**COMM domain-containing protein 3 (Commd3), Mus musculus**

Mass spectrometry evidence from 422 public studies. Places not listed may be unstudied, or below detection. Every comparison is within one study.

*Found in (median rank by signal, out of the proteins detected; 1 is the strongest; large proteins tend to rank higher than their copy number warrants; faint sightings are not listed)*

T-cell blasts | #800 of 4100 (1 study)
splenic red pulp macrophages | #1000 of 6400 (1 study)
alveolar macrophages | #900 of 4000 (1 study)
mini-oocytes | #1300 of 6000 (1 study)
Hoxb8-derived macrophages | #1200 of 5100 (2 studies, 920 to 1500)
small cell lung cancer cells | #1300 of 5700 (1 study)
immortalized macrophages | #1200 of 4900 (1 study)
peritoneal macrophages | #1500 of 6800 (1 study)
liver sinusoidal endothelial cells | #1500 of 6500 (1 study)
mast cells | #1600 of 6600 (1 study)
lung adenocarcinoma cells | #1400 of 5500 (1 study)
pancreas | #1600 of 7000 (3 studies, 1500 to 2600)
peritoneal mast cells | #1400 of 4700 (1 study)
spinal cord stem cell cultures | #1800 of 7700 (1 study)
macrophages | #1500 of 5500 (2 studies, 1400 to 1600)
femur | #1600 of 6200 (1 study)
immortalized bone marrow-derived macrophages | #1400 of 4400 (5 studies, 1100 to 3100)
renal proximal tubule cells | #940 of 2000 (1 study)
pancreatic epithelial cells | #1600 of 5400 (1 study)
Hepa 1-6 cells | #1700 of 6100 (2 studies, 840 to 2500)
MIN6 cells | #2000 of 8300 (1 study)
forearm bone | #1700 of 6400 (1 study)
Hoxb8 progenitor cells | #1500 of 4800 (1 study)
iKras PDAC cells | #1600 of 5100 (1 study)
mammary tumor cells | #1200 of 2700 (1 study)
MH22a cells | #1800 of 6300 (1 study)
pelvis | #1800 of 6100 (1 study)
preosteoclasts | #1700 of 5600 (1 study)
full-grown oocytes | #1500 of 4200 (1 study)
intestine | #2000 of 7800 (2 studies, 1300 to 2800)
primary myoblasts | #1800 of 6000 (1 study)
microglia | #1800 of 6000 (9 studies, middle half 1500 to 2200)
bone marrow-derived macrophages | #1700 of 5100 (11 studies, middle half 1400 to 2000)
colon | #2200 of 7500 (5 studies, 1800 to 3200)
epididymal white adipose tissue | #2100 of 6700 (2 studies, 1800 to 2400)
blood progenitor cells | #2300 of 8300 (1 study)
AML12 cells | #1600 of 4100 (3 studies, 1400 to 1600)
liver-recruited macrophages | #1800 of 4600 (1 study)
peritoneal exudate cells | #1800 of 4700 (1 study)
GT1-7 cells | #1600 of 3700 (1 study)
B16-F10 cells | #2200 of 7400 (1 study)
lens fiber cells | #1300 of 2300 (1 study)
CD8+ T cells | #2200 of 6800 (11 studies, middle half 2100 to 3300)
RAW264.7 cells | #1900 of 5100 (4 studies, 1100 to 3800)
hepatoma cells | #2500 of 8600 (1 study)
reprogrammed hepatocytes | #1700 of 3800 (1 study)
midbrain | #1900 of 5100 (1 study)
gonadal adipose tissue | #2200 of 6400 (1 study)
monocytic MDSCs | #1200 of 1900 (1 study)
NCU10K cells | #1700 of 3600 (1 study)
kidney glomerulus | #2600 of 8800 (1 study)
cultured microglia | #2300 of 7000 (1 study)
BV-2 cells | #2200 of 6000 (3 studies, 1400 to 3800)
colon (Mus musculus with Citrobacter rodentium) | #1900 of 4700 (1 study)
hepatocytes | #1800 of 3900 (5 studies, 480 to 4700)
embryonic fibroblasts | #2200 of 5900 (20 studies, middle half 1900 to 2600)
muscle satellite cells | #1500 of 2700 (1 study)
pericytes | #2100 of 5000 (1 study)
cardiomyocytes | #2200 of 5800 (2 studies, 2100 to 2400)
spinal cord neural stem cells | #2200 of 5400 (1 study)
neuroblastoma tumor | #2700 of 8200 (2 studies, 2000 to 3400)
E0771 cells | #2300 of 6000 (1 study)
CT26 cells | #1400 of 2100 (1 study)
hippocampal neurons | #2500 of 7300 (2 studies, 2200 to 2900)
Ba/F3 cells | #2100 of 4900 (3 studies, 1800 to 2600)
subcutaneous white adipose tissue | #2300 of 6100 (3 studies, 1900 to 2800)
calvarial osteoblasts | #2100 of 4800 (1 study)
skeletal muscle | #1900 of 4200 (6 studies, 1200 to 2400)
preCFU-E bone marrow progenitors | #2000 of 4400 (1 study)
3T3-L1 adipocytes | #1700 of 3000 (1 study)
spleen | #2500 of 6300 (12 studies, middle half 2000 to 3100)
bone marrow inflammatory monocytes | #2500 of 6700 (1 study)
posterior presomitic mesoderm | #2700 of 7400 (1 study)
bEnd.3 cells | #2300 of 5300 (2 studies, 2000 to 2600)
AML cells | #2300 of 5600 (1 study)
C2C12 myotubes | #1900 of 3700 (4 studies, 960 to 2300)
pancreatic cancer organoids | #2300 of 5100 (1 study)
astrocytes | #2600 of 6800 (2 studies, 2500 to 2700)
kidney | #2400 of 5800 (18 studies, middle half 2100 to 2700)
tibialis anterior muscle | #1700 of 3000 (1 study)
spleen T cells | #1800 of 3300 (1 study)
bone marrow-derived dendritic cells (Mus musculus with Murine coronavirus) | #1600 of 2600 (1 study)
CD4+ T cells | #2700 of 7100 (7 studies, 1700 to 4200)
lens | #1800 of 3100 (2 studies, 1600 to 1900)
bone marrow-derived dendritic cells | #1700 of 2900 (2 studies, 1400 to 2000)
glomerulus | #2600 of 6300 (3 studies, 1700 to 3300)
Hoxb8-derived neutrophils | #2000 of 3900 (1 study)
activated B cells | #2800 of 7800 (2 studies, 2600 to 3100)
marginal zone B cells | #2300 of 4900 (1 study)
N9 microglia | #2600 of 6300 (1 study)
splenic marginal zone B cells | #2300 of 4900 (1 study)
liver | #2400 of 5300 (64 studies, middle half 2100 to 2900)
small intestine | #2700 of 6900 (1 study)
cytotoxic T cells | #2700 of 6600 (5 studies, 1600 to 3000)
hypothalamus | #2700 of 6700 (4 studies, 2300 to 4200)
heart left ventricle | #2300 of 4600 (2 studies, 2200 to 2400)
anterior presomitic mesoderm | #2900 of 7500 (1 study)
thymus | #3000 of 7800 (3 studies, 2200 to 3800)
skin fibroblasts | #2500 of 5400 (1 study)
hematopoietic progenitor cells | #2700 of 6600 (1 study)
MutuDC cells | #2700 of 6400 (1 study)
somites | #2900 of 7500 (1 study)
pancreatic islets | #2600 of 5900 (3 studies, 2100 to 2900)
back skin | #2000 of 3600 (1 study)
jejunum | #2800 of 6700 (2 studies, 2500 to 3100)
brown adipose tissue | #2600 of 6000 (5 studies, 2200 to 3900)
Th2 cells | #2900 of 7200 (1 study)
preMegE bone marrow progenitors | #2200 of 4200 (1 study)
C2C12 cells | #2700 of 6100 (2 studies, 1500 to 3900)
embryonic cerebral cortex | #2700 of 6200 (2 studies, 2200 to 3300)
cardiac outflow tract | #2800 of 6200 (1 study)
NIH-3T3 cells | #2700 of 5800 (4 studies, 1600 to 3700)
calvaria | #2400 of 4600 (1 study)
Neuro-2a cells | #3000 of 7200 (2 studies, 2300 to 3600)
kidney tubules | #2700 of 6100 (2 studies, 2600 to 2900)
mIMCD3 cells | #2600 of 5400 (1 study)
aorta | #2400 of 4400 (3 studies, 1300 to 2800)
cerebral cortex | #2900 of 6700 (8 studies, middle half 2200 to 3400)
cortical cultures (Mus musculus with Human alphaherpesvirus 1) | #2300 of 4100 (1 study)
cortical cultures | #2300 of 4200 (1 study)
T cells | #3000 of 6800 (2 studies, 2300 to 3600)
bone marrow neutrophils | #2200 of 3700 (2 studies)
B16 cells | #2700 of 5600 (1 study)
pancreatic cancer cells | #3000 of 7100 (1 study)
cortex | #3000 of 6700 (1 study)
fetal liver HSPCs | #2200 of 3800 (1 study)
bone marrow pro/pre-B cells | #2400 of 4200 (1 study)
cerebellum | #2900 of 6500 (4 studies, 2100 to 3400)
sciatic nerve | #3000 of 6700 (4 studies, 2600 to 3400)
diaphragm | #2900 of 6100 (1 study)
distal colon | #2900 of 6000 (1 study)
visceral adipose tissue | #2900 of 6300 (2 studies, 2000 to 3800)
right ventricle | #2600 of 4900 (3 studies, 2000 to 3200)
subcutaneous adipose tissue | #2900 of 6200 (2 studies, 1900 to 4000)
late 2-cell embryo | #2700 of 5200 (2 studies, 2300 to 3100)
naive CD4+ T cells | #2100 of 3100 (1 study)
lung fibroblasts | #3200 of 7100 (1 study)
forepaw | #2200 of 3500 (1 study)
stomach | #3300 of 7700 (3 studies, 3300 to 3800)
IMG microglial cells | #3400 of 7700 (2 studies, 1800 to 4900)
cortical neurons | #2700 of 5200 (6 studies, 2300 to 3200)
blood basophils | #2300 of 3700 (1 study)
muscle | #2300 of 3500 (1 study)
hippocampus | #3000 of 5900 (16 studies, middle half 2700 to 3600)
heart | #2700 of 4800 (13 studies, middle half 2200 to 3100)
lung | #3000 of 6300 (13 studies, middle half 2200 to 3300)
neocortex | #2800 of 5100 (1 study)
left ventricle | #2700 of 4900 (4 studies, 1900 to 3200)
nucleus accumbens | #2800 of 5400 (1 study)
podocytes | #3300 of 7400 (1 study)
proximal colon | #3000 of 5900 (1 study)
sublingual gland | #2400 of 3900 (1 study)
hippocampal CA pyramidal cell layer | #2400 of 3800 (1 study)
γδT17 cells | #3100 of 6100 (1 study)
B cells | #3200 of 6800 (2 studies, 3000 to 3400)
spinal cord | #2900 of 5400 (2 studies, 2400 to 3400)
left atrium | #2900 of 5500 (1 study)
gonadal white adipocytes | #3500 of 7600 (1 study)
right atrium | #2900 of 5500 (1 study)
cortico-hippocampal neurons | #2400 of 3800 (1 study)
morula | #2300 of 3300 (1 study)
embryonic stem cells | #3000 of 5600 (11 studies, middle half 2600 to 3200)
blastocyst | #2700 of 4400 (3 studies, 2400 to 3200)
thalamus | #3700 of 8800 (1 study)
ovary | #3300 of 6900 (2 studies, 2900 to 3700)
brain | #3100 of 6000 (25 studies, middle half 2800 to 3700)
inhibitory forebrain neurons | #2500 of 3800 (1 study)
glomeruli | #4000 of 9700 (1 study)
prefrontal cortex | #3200 of 6200 (3 studies, 3200 to 3900)
primary neurons | #3900 of 9200 (1 study)
muscle stem cells | #3400 of 6900 (1 study)
ileum | #3200 of 6100 (1 study)
paw skin | #3400 of 6900 (2 studies, 3300 to 3500)
adipose tissue | #3300 of 6500 (1 study)
kidney medullary cells | #2700 of 4200 (1 study)
large intestine | #3500 of 7300 (1 study)
LM3 cells | #3100 of 5800 (1 study)
intestinal crypts | #2600 of 4100 (1 study)
submandibular gland | #2600 of 3900 (1 study)
lymph node T cells | #3500 of 7000 (1 study)
cortical astrocytes | #3400 of 6500 (1 study)
dentate gyrus granule cell layer | #2600 of 3700 (1 study)
retinal progenitor cells | #2900 of 4700 (1 study)
embryo | #3100 of 5400 (2 studies, 2900 to 3300)
fibroblasts | #3400 of 6400 (2 studies, 3300 to 3400)
lung neutrophils | #2600 of 3800 (1 study)
bone marrow | #3700 of 7600 (2 studies, 3600 to 3900)
brain endothelial cells | #3400 of 6400 (2 studies, 3100 to 3800)
activated splenocytes | #3100 of 5000 (1 study)
BMA3.1A7 cells | #3200 of 5500 (1 study)
LLC cells | #3200 of 5500 (1 study)
lung tumor | #2900 of 4400 (1 study)
quadriceps muscle | #3000 of 4700 (2 studies, 2800 to 3300)
striatum | #3700 of 6700 (4 studies, 2000 to 4900)
retina | #3700 of 6800 (2 studies, 3400 to 4000)
gastruloids | #3400 of 5500 (1 study)
head | #3400 of 5800 (1 study)
embryo head | #3900 of 7400 (1 study)
pluripotent stem cells | #3800 of 7000 (1 study)
ML-1 cells | #3800 of 7000 (1 study)
spinal cord macrophages | #4200 of 8400 (1 study)
cortical neurons (Mus musculus with West Nile virus) | #3200 of 4800 (1 study)
NSC-34 cells | #3800 of 6300 (1 study)
forebrain | #4100 of 7600 (1 study)
spermatocytes | #4000 of 7000 (1 study)
colon epithelial cells | #4000 of 6800 (3 studies, 1900 to 4000)
dorsal root ganglion | #4400 of 7900 (3 studies, 3200 to 4400)
spermatogonia | #4200 of 7300 (1 study)
testis | #4600 of 8400 (3 studies, 3500 to 5200)
intestinal epithelial cells | #4600 of 7300 (1 study)
round spermatids | #4600 of 7000 (1 study)

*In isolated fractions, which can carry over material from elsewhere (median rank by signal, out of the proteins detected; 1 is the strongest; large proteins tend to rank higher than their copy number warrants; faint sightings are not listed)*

T-cell blasts, T-cell immunological synaptosomes | #230 of 3300 (1 study)
lung, extracellular vesicles | #380 of 3600 (1 study)
T-cell blasts, exosomes | #410 of 3100 (1 study)
kidney, nuclear extract | #1100 of 7200 (1 study)
small intestinal epithelial cells, cytosol | #1400 of 4900 (1 study)
bone marrow, cytoplasm | #1800 of 7300 (1 study)
liver, cytoplasm | #1700 of 6600 (1 study)
liver, nuclear extract | #1800 of 6500 (1 study)
lung, nuclear extract | #2200 of 7400 (1 study)

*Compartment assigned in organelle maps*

cytoplasm | liver

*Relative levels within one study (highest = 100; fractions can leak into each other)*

skeletal muscle 100, gonadal adipose tissue 81, subcutaneous white adipose tissue 75, liver 74, down to spleen 31
fractions of neural stem cells: cytosol 100, whole 65, nucleus 24
fractions of 4T1 cells: 2800 g pellet 100, large extracellular vesicles 95, blebbisomes 67, small extracellular vesicles 49, down to motile vesicles 13

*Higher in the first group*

blastocyst vs full-grown oocyte, in blastocysts from C57BL/6J female x PWK/PhJ male mice, cultured in vitro from 8-cell embryos vs full-grown oocytes of C57BL/6J female mice: 2.3× (n=2)
mTOR inhibitor (5 days) vs normal E4.5, in single pre-implantation mouse embryos: 1.8× (n=4)
2i + LIF medium vs serum + LIF medium, in 46C mouse embryonic stem cells: 1.7× (n=2)
96 h vs 0 h, in mouse embryonic stem cell-derived gastruloids: 1.9× (n=3)
120 h vs 0 h, in mouse embryonic stem cell-derived gastruloids: 1.6× (n=3)
high-fat diet-induced obesity vs chow-fed control, in inguinal white adipose tissue of adult male C57BL/6J mice: 1.7× (n=5)
ethanol vs untreated, in wild-type cells, in mouse kidney medullary (KM) cells: 2.1× (n=3)
IgE and IL-4 vs untreated, in cultured primary mouse mast cells: 1.6× (n=4)
IL-4 and IL-33 vs untreated, in cultured primary mouse mast cells: 1.5× (n=4)

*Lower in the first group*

LPS + IL-4 stimulation vs naive, in primary B cells from mouse lymph nodes, activated in culture: 2.8× (n=3)
LPS and IL-4 (24 h) vs naive, in CD19+ B cells sorted from lymph nodes of adult C57BL/6 mice: 2.1× (n=3)
48 h of epiblast-like cell induction vs untreated, in mouse embryonic stem cells (E14TG2a) differentiated towards epiblast-like cells: 1.9× (n=4)
72 h of epiblast-like cell induction vs untreated, in mouse embryonic stem cells (E14TG2a) differentiated towards epiblast-like cells: 2.1× (n=4)
epiblast-like cells (48 h differentiation) vs naive embryonic stem cells, both wild type, in epiblast-like cells differentiated for 48 h from mouse J1 embryonic stem cells vs naive mouse J1 embryonic stem cells cultured in 2i/LIF: 1.6× (n=3)
postnatal day 5 vs day 2, in oocytes isolated from mouse ovaries: 2.2× (n=6)
24 h 2D culture of primary hepatocytes vs whole liver, in primary hepatocytes isolated from liver of adult male C57BL/6NTac mice and 2D-cultured vs liver of adult male C57BL/6NTac mice: 2.2× (n=8)

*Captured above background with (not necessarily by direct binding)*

10 µM sterculic acid vs vehicle, no LPS, in streptavidin pull-downs of biotin-tetrazine clicked proteins from mouse DC2.4 dendritic cells: 5.1× (n=3)
10 µM sterculic acid vs vehicle, both after 100 ng/mL LPS for 24 h, in streptavidin pull-downs of biotin-tetrazine clicked proteins from mouse DC2.4 dendritic cells: 4.5× (n=3)

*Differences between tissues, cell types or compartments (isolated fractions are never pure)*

MoVes vs large EVs, in extracellular vesicles from mouse 4T1 breast cancer cells: 7.7× lower (n=3)
dorsal spinal cord vs dorsal root ganglia, in Mus musculus: 1.5× higher (n=6)
BFP-positive vs reporter-negative cells, in FACS-sorted cells from mouse embryonic stem cell-derived gastruloids: 1.5× lower (n=3)
kidney vs brain, in Mus musculus: 1.4× higher (n=2)
kidney vs liver, ZT4, in Mus musculus nuclear extract: 2× higher (n=3)
liver vs brain, in Mus musculus: 1.3× higher (n=2)
nucleus vs whole cell input, in mouse neural stem cells: 2.7× lower (n=4)
nucleus vs cytosol, in mouse neural stem cells: 4.4× lower (n=4)
TIS vs parental cell lysate, in Mus musculus T-cell blasts: 8.1× higher (n=3)
exosomes vs parental cell lysate, in Mus musculus T-cell blasts: 5.4× higher (n=3)
TIS vs parental cell lysate, in Mus musculus T-cell blasts: 13× higher (n=3)